**E3 ubiquitin-protein ligase CBL-C (Cblc) in Mus musculus**

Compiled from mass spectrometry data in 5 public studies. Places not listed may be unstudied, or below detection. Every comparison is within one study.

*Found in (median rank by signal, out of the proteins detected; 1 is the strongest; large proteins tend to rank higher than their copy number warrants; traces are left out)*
• intestinal crypts — no. 2800 of 4100 (1 study)
• colon epithelial cells — no. 4300 of 7700 (1 study)
• colon epithelium (Mus musculus with Citrobacter rodentium) — no. 4300 of 6300 (1 study)

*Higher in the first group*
• Lrrc58 siRNA B vs scramble siRNA — primary hepatocytes isolated from mouse liver, cultured — 1.4× (n=5)

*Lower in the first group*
• CRM12 C. rodentium-attached cells (6 dpi) vs uninfected — EpCAM+ colonic epithelial cells sorted from distal colon of C57BL/6 mice — 1.5× (n=3)